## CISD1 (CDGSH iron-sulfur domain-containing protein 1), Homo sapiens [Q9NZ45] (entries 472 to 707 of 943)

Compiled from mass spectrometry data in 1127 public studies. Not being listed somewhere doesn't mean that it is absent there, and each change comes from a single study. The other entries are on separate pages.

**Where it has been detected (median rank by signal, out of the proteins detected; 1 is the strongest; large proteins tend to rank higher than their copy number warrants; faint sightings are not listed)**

* NCI-H838 cells  #1800 of 3100 (1 study)
* monocyte-derived mature dendritic cells (Homo sapiens with Human alphaherpesvirus 1)  #2000 of 3900 (1 study)
* iPSC-derived cardiomyocyte differentiation culture  #2200 of 4400 (1 study)
* EOL-1 cells  #2500 of 5900 (1 study)
* SF188 cells  #1700 of 2800 (1 study)
* foreskin fibroblasts  #2300 of 4800 (1 study)
* HBEC3-KT cells  #2200 of 4600 (1 study)
* cancer cell lines  #2700 of 6900 (2 studies, 1800 to 3600)
* SK-MEL-239 cells  #2300 of 4700 (1 study)
* CaOV3 cells  #2300 of 5000 (1 study)
* thymus  #1800 of 3100 (1 study)
* midbrain organoids  #2600 of 6300 (1 study)
* mature monocyte-derived dendritic cells (Homo sapiens with human herpesvirus 2)  #2000 of 3800 (1 study)
* MUTZ-3 cells  #2100 of 4200 (1 study)
* U937 cells  #2400 of 5400 (6 studies, 1500 to 2900)
* intestinal epithelial cell monolayers  #2500 of 5500 (1 study)
* SD-1 cells  #2500 of 5700 (1 study)
* DU145 cells  #2600 of 6200 (2 studies, 1600 to 3700)
* 451Lu cells  #2100 of 4000 (1 study)
* SUM159PT cells  #2500 of 5500 (3 studies, 700 to 2900)
* MD55A3 cells  #2900 of 7700 (1 study)
* vertebra  #2500 of 5700 (1 study)
* JeKo-1 cells  #2500 of 5500 (1 study)
* OV81.2 cells  #2800 of 7200 (1 study)
* exocrine pancreas parenchyma  #2600 of 5900 (1 study)
* A549 cells (Homo sapiens with Severe acute respiratory syndrome coronavirus 2)  #2100 of 4100 (4 studies, 930 to 3200)
* glioblastoma tumor  #1900 of 3100 (1 study)
* COR-L24 cells  #3100 of 8500 (1 study)
* GP2d cells  #2700 of 6200 (1 study)
* intracellular in epithelial cells (Pseudomonas aeruginosa with Homo sapiens)  #2200 of 4200 (1 study)
* H1944 cells  #1800 of 2700 (1 study)
* MDA-MB-468 cells  #2500 of 5400 (4 studies, 1600 to 2800)
* Flp-In 293 cells  #3000 of 7700 (1 study)
* RT-112 cells  #1800 of 2600 (1 study)
* myotubes  #2400 of 4800 (1 study)
* A431/CCKBR cells  #2100 of 3500 (1 study)
* ME-1 cells  #2700 of 5800 (1 study)
* iPS cells  #3000 of 7100 (2 studies, 2900 to 3000)
* A673 cells  #2800 of 6300 (1 study)
* SIG-M5 cells  #2700 of 5800 (1 study)
* aortic endothelial cells  #2700 of 6100 (2 studies, 2500 to 3000)
* ChiPS4 cells  #2200 of 3900 (1 study)
* HFF-1 cells  #2600 of 5400 (3 studies, 2200 to 5300)
* SW480 cells  #2900 of 6900 (7 studies, 910 to 4500)
* NCI-H929 cells  #3300 of 8500 (1 study)
* A549-ACE2 cells  #2700 of 5700 (3 studies, 2600 to 4300)
* liver endothelial cells  #3300 of 8400 (1 study)
* coronary artery endothelial cells  #2500 of 4800 (1 study)
* Calu-3 cells (Homo sapiens with Severe acute respiratory syndrome coronavirus 2)  #3100 of 7400 (3 studies, 1600 to 3700)
* pancreatic cancer cell lines  #2100 of 3500 (1 study)
* luminal progenitor cells  #2700 of 5800 (1 study)
* dermal microvascular endothelial cells  #2900 of 6500 (1 study)
* DKFZ-BT40 cells  #2700 of 5600 (1 study)
* GAMG cells  #3000 of 7000 (2 studies, 2700 to 3400)
* H441 cells  #3200 of 7700 (2 studies, 2800 to 3600)
* SeAx cells  #2100 of 3500 (1 study)
* dermal fibroblasts  #2800 of 5700 (6 studies, 1200 to 4000)
* A549-ACE2 cells (Homo sapiens with Severe acute respiratory syndrome coronavirus 2)  #2800 of 5700 (3 studies, 2600 to 4300)
* hematopoietic stem cells  #2200 of 3500 (1 study)
* Ishikawa cells  #2700 of 5400 (2 studies, 1200 to 4200)
* skin fibroblasts  #2500 of 4500 (4 studies, 2100 to 2600)
* HSB-2 cells  #2100 of 3300 (1 study)
* Panc-1 cells  #3000 of 6600 (5 studies, 1000 to 5800)
* A375R cells  #2800 of 5600 (1 study)
* VL-17A cells  #2900 of 6100 (1 study)
* SK-N-SH cells  #2100 of 3300 (1 study)
* iPSC-derived neural cells  #3400 of 8300 (1 study)
* SW480 and SW620 cells  #2300 of 3700 (1 study)
* PL-21 cells  #2800 of 5700 (1 study)
* BT40 cells  #2600 of 4600 (1 study)
* HFFF2 cells  #3100 of 6700 (1 study)
* SKOV3-IP1 cells  #3000 of 6300 (1 study)
* HCCLM3 cells  #2900 of 5800 (1 study)
* medulloblastoma tumor  #3400 of 8300 (1 study)
* BEAS-2B cells  #2700 of 5100 (2 studies, 920 to 4500)
* KCNR cells  #3500 of 8700 (1 study)
* THP-1 cells (Homo sapiens with Mycobacterium marinum)  #2100 of 3100 (1 study)
* breast  #2900 of 5900 (3 studies, 1100 to 3800)
* HT-1080 cells  #3100 of 6600 (4 studies, 1000 to 5300)
* bronchial epithelial cells (Homo sapiens with Severe acute respiratory syndrome-related coronavirus)  #2800 of 5400 (1 study)
* SK-BR-3 cells  #2500 of 4500 (2 studies, 1200 to 3900)
* H9 embryonic stem cells  #2600 of 4600 (1 study)
* organotypic epidermis  #3100 of 6700 (1 study)
* MEL202 R625G-DEG cells  #3400 of 7900 (1 study)
* AML blasts  #2900 of 5800 (2 studies, 1800 to 4100)
* fibroblasts (Homo sapiens with human cytomegalovirus)  #3100 of 6600 (1 study)
* monocytes  #2400 of 3900 (1 study)
* SK-N-SH cells (Homo sapiens with West Nile virus)  #2200 of 3200 (1 study)
* Caki-1 cells  #2200 of 3400 (1 study)
* OMM2.3 cells  #2200 of 3300 (1 study)
* H226 cells  #2200 of 3100 (1 study)
* SCC61 cells  #2200 of 3300 (1 study)
* NIH:OVCAR-3 cells  #2700 of 4900 (1 study)
* JHOC-5 cells  #3200 of 6900 (2 studies, 3200 to 3300)
* colon organoids  #3400 of 7500 (1 study)
* bronchial epithelial cells (Homo sapiens with Severe acute respiratory syndrome coronavirus 2)  #2900 of 5400 (1 study)
* THP-1 macrophages (Homo sapiens with Vaccinia virus)  #3300 of 7200 (1 study)
* ES-2 cells  #2700 of 4800 (1 study)
* SW1463 cells  #3700 of 8600 (1 study)
* blood outgrowth endothelial cells  #3600 of 8300 (1 study)
* iPSC-derived astrocytes (Homo sapiens with JC polyomavirus)  #3400 of 7600 (1 study)
* U251 cells  #3200 of 6600 (2 studies, 3000 to 3400)
* melanoma  #3100 of 6100 (2 studies, 2100 to 4100)
* hTERT RPE-1 cells  #3500 of 7800 (2 studies, 2700 to 4300)
* NT2-D1 cells  #2800 of 4800 (1 study)
* stem cell-derived cerebral organoids  #3000 of 5600 (1 study)
* EA.hy926 cells  #3600 of 7900 (2 studies, 3500 to 3600)
* cardiac endothelial cells  #3700 of 8400 (1 study)
* embryoid bodies  #2800 of 4700 (1 study)
* NCI-H1568 cells  #3400 of 7200 (1 study)
* 1321N1 cells  #4200 of 11000 (1 study)
* MCF7 and T47D cells  #3500 of 7400 (1 study)
* SK-MEL-2 cells  #3300 of 6600 (1 study)
* HT-29 cells  #3500 of 7500 (5 studies, 1400 to 4400)
* TEX cells  #3300 of 6800 (1 study)
* A549-ACE2 cells (Homo sapiens with Severe acute respiratory syndrome-related coronavirus)  #3100 of 5700 (1 study)
* rectal cancer  #2600 of 4000 (1 study)
* umbilical vein endothelial cells  #3200 of 5900 (3 studies, 2000 to 3600)
* SK-OV-3 cells  #2600 of 3900 (1 study)
* MOLT-4 cells  #3200 of 6100 (1 study)
* GSC456 glioblastoma stem cells  #3500 of 7000 (1 study)
* neural stem cells  #3800 of 8400 (2 studies, 3700 to 4000)
* brain microvascular endothelial cells  #2900 of 4900 (1 study)
* testis  #3200 of 5700 (1 study)
* MIA PaCa-2 cells  #3300 of 6100 (7 studies, 1900 to 5000)
* pelvis bone marrow  #3100 of 5500 (1 study)
* kidney tubular epithelial cells  #4000 of 9200 (1 study)
* colorectal adenoma  #3000 of 5200 (2 studies, 2800 to 3200)
* osteosarcoma cells  #3600 of 7100 (1 study)
* UM-UC-3 cells  #3000 of 5200 (1 study)
* endometrium  #2700 of 4000 (1 study)
* osteoblasts  #3600 of 7100 (1 study)
* OCI-AML3 cells  #2800 of 4300 (3 studies, 2800 to 3500)
* fibroblasts (Homo sapiens with Murine respirovirus)  #3700 of 7300 (1 study)
* U1 cells (Homo sapiens with Human immunodeficiency virus 1)  #3500 of 6400 (1 study)
* HUVEC-CS cells  #3400 of 5900 (1 study)
* colon goblet cells  #3600 of 6800 (1 study)
* HFFF-TERT fibroblasts (Homo sapiens with human cytomegalovirus)  #3700 of 7300 (1 study)
* iPSC-derived neuronal cells  #3800 of 7600 (1 study)
* NALM-6 cells  #4000 of 8100 (1 study)
* cholangiocytes  #3900 of 7500 (1 study)
* urothelial cells  #3900 of 7500 (1 study)
* urothelial cells (Homo sapiens with BK polyomavirus)  #3900 of 7500 (1 study)
* tumor  #3600 of 6200 (1 study)
* renal proximal tubular epithelial cells  #3900 of 7500 (1 study)
* Mast97 cells  #4300 of 8700 (1 study)
* CD8+ CAR-T cells  #3700 of 6400 (1 study)
* MelJuSo cells  #3300 of 5000 (2 studies, 2000 to 4500)
* Ewing sarcoma cells  #4000 of 7300 (1 study)
* HFFF-TERT fibroblasts (Homo sapiens with Human betaherpesvirus 5)  #3900 of 7000 (2 studies, 3600 to 4200)
* pancreatic stroma  #3400 of 5300 (1 study)
* EGI-1 cells  #3600 of 5800 (1 study)
* WM239A cells  #4000 of 7200 (1 study)
* mesenchymal stem cells  #4000 of 7200 (2 studies, 3700 to 4300)
* D283 Med cells  #4600 of 9600 (1 study)
* MAST109 cells  #4400 of 8700 (1 study)
* renal proximal tubular epithelial cells (Homo sapiens with BK polyomavirus)  #4100 of 7500 (1 study)
* tumor pericytes  #3600 of 5600 (1 study)
* vertebra bone marrow  #3600 of 5400 (1 study)
* QBI-293 cells  #4200 of 7000 (1 study)
* H4 cells  #3600 of 5100 (1 study)
* KBM-7 cells  #4400 of 7500 (1 study)
* BJ-5ta cells  #4100 of 6400 (1 study)
* giant cell tumor of bone cells  #4300 of 7000 (1 study)
* hESC-derived organoids  #4300 of 7200 (1 study)
* ovarian clear cell carcinoma cells  #4000 of 6100 (1 study)
* LNCaP AI cells  #4200 of 6700 (1 study)
* Hep3B2.1-7 cells  #4300 of 6600 (1 study)
* iPSC-derived endothelial cells  #4400 of 6700 (1 study)
* A549 cells (Homo sapiens with Simian adenovirus Y25 with Severe acute respiratory syndrome coronavirus 2)  #4400 of 6400 (1 study)
* 1BR3-hTERT cells  #4800 of 7400 (1 study)
* LM2 cells  #4900 of 7400 (1 study)
* bone marrow mesenchymal stem cells  #4900 of 7100 (1 study)
* ARPE-19 cells  #5500 of 8300 (1 study)
* PSN1 cells  #6000 of 8900 (1 study)

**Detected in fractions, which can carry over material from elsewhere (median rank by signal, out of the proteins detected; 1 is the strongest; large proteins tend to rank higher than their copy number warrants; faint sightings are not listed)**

* brain white matter, myelin  #130 of 4600 (1 study)
* hippocampus, RIPA buffer extract  #130 of 4200 (1 study)
* brain, extracellular matrix  #87 of 1200 (1 study)
* spinal cord, synaptoneurosomes  #190 of 5500 (1 study)
* retina, RIPA buffer extract  #260 of 4600 (1 study)
* substantia nigra, neuromelanin granules  #160 of 1800 (1 study)
* cerebral cortex, synaptoneurosomes  #290 of 5400 (1 study)
* substantia nigra, synaptosomes  #140 of 1100 (1 study)
* P493-6 cells, membranes  #230 of 2700 (1 study)
* K562 cells, lysosomes  #270 of 3700 (1 study)
* glomerulus, cellular fraction  #230 of 2300 (1 study)
* kidney tubulointerstitium, cellular fraction  #220 of 2000 (1 study)
* U2OS cells, mitochondria-enriched membranes  #320 of 3900 (1 study)
* skeletal muscle, mitochondria-enriched fraction  #170 of 1100 (1 study)
* HCT116 cells, mitochondria  #280 of 2700 (1 study)
* SHEP21N cells, membranes  #330 of 3200 (1 study)
* middle frontal gyrus, membranes  #240 of 1700 (1 study)
* induced pluripotent stem cells, mitochondria-enriched membranes  #360 of 3300 (1 study)
* HAP1 cells, mitochondria  #320 of 2700 (1 study)
* umbilical vein endothelial cells, mitochondria  #340 of 2900 (1 study)
* MOLM-13 cells, mitochondria  #300 of 2100 (1 study)
* angular gyrus, Sarkosyl-soluble fraction  #430 of 4000 (1 study)
* MCF7 cells, membrane and organelle fraction  #300 of 1800 (1 study)
* frontal cortex, aggregate-depleted supernatant  #280 of 1500 (1 study)
* fetal cortex cerebroids, insoluble extracellular matrix fraction  #380 of 2500 (1 study)
* neuroblastoma xenograft, plasma membrane  #560 of 4300 (1 study)
* K562 cells, mitochondria insoluble fraction  #440 of 2700 (1 study)
* U2OS cells, mitochondrial membranes  #520 of 3600 (1 study)
* BJAB cells, cell surface  #260 of 940 (1 study)
* Kelly cells, plasma membrane  #510 of 3400 (1 study)
* angular gyrus, sarkosyl-insoluble fraction  #800 of 7500 (1 study)
* lung, insoluble fraction  #370 of 1400 (1 study)
* kidney organoids, cellular fraction  #640 of 4100 (1 study)
* IMR-5 cells, plasma membrane  #680 of 4500 (1 study)
* T47D cells, mitochondria  #460 of 2100 (1 study)
* NGP cells, plasma membrane  #750 of 5500 (1 study)
* cerebral cortex, microvessels  #800 of 6100 (1 study)
* retinal pigment epithelium, mitochondria-enriched fraction  #670 of 4100 (1 study)
* MCF-12F cells, mitochondria  #480 of 2100 (1 study)
* HEK293 cells, mitochondria  #610 of 3100 (6 studies, 350 to 810)
* umbilical vein endothelial cells, mitochondria (Homo sapiens with Acinetobacter baumannii)  #550 of 2600 (1 study)
* HEK293T cells, mitochondria  #580 of 2800 (2 studies, 330 to 830)
* white matter, extracellular vesicles  #650 of 3500 (1 study)
* brain, sarkosyl-insoluble fraction  #550 of 2500 (1 study)
* kidney organoids, extracellular matrix  #660 of 3500 (1 study)
* SK-N-AS cells, plasma membrane  #760 of 4400 (1 study)
* lung adenocarcinoma cell lines, membranes  #550 of 2200 (1 study)
* liver, microsomes  #740 of 3800 (1 study)
* fetal cortex cerebroids, soluble ECM fraction  #650 of 2800 (1 study)
* K562 cells, mitochondria soluble fraction  #590 of 2200 (1 study)
* myeloma plasma cells, cell surface  #570 of 2000 (1 study)
* K562 cells, lysosomal insoluble fraction  #770 of 3600 (1 study)
* 16HBE14o- cells, microvesicles  #810 of 3800 (1 study)
* NLF cells, plasma membrane  #870 of 4300 (1 study)
* liver, RIPA-soluble fraction  #630 of 2200 (1 study)
* SH-SY5Y cells, plasma membrane  #910 of 4600 (1 study)
* HEK293F cells, microsomes  #830 of 3500 (1 study)
* liver, low-speed pellet  #840 of 3600 (1 study)
* NCCIT cells, membranes  #830 of 3400 (1 study)
* HEK293 cells, exported nanoparticle-condensate complexes  #730 of 2500 (1 study)
* NCI-H358 tumoroids, extracellular matrix extract  #730 of 2500 (1 study)